Title: MD-2-related lipid-recognition domain-containing protein (CELE_F42A10.7), Caenorhabditis elegans

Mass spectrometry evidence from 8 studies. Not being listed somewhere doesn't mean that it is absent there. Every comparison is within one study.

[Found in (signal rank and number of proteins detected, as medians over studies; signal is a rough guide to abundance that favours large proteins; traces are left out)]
intestine — #1200 of 2100 (1 study)
whole body — #2100 of 5100 (3 studies, 1900 to 2900)
whole organism — #2600 of 4800 (2 studies, 2000 to 3100)
whole animal — #3100 of 6000 (1 study)

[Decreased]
ufd-3 mutant vs wild type, in whole Caenorhabditis elegans worms: 2× (n=3)
day 5 vs day 1 of adulthood, wild type, in whole adult C. elegans worms: 2.6× (n=4)
tif-1A RNAi vs control RNAi at adult day 12, in whole adult Caenorhabditis elegans worms fed E. coli HT115: 2.1× (n=5)
ncl-1 RNAi vs control RNAi at adult day 12, in whole adult Caenorhabditis elegans worms fed E. coli HT115: 2× (n=5)
adult day 12 vs adult day 2, both control RNAi, in whole adult Caenorhabditis elegans worms fed E. coli HT115: 2.2× (n=5)
cisplatin (300 ug/ml, 6 h) vs untreated, in sek-1 mutants, in 1-day-old adult Caenorhabditis elegans sek-1 mutant worms: 2.2× (n=4)

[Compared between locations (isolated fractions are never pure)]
gonad vs intestine, single-worm tissue, in Caenorhabditis elegans: quantified only in intestine, 1 worm (n=6)
gonad vs intestine, tissue pooled from five worms, in Caenorhabditis elegans: 27× lower (n=4)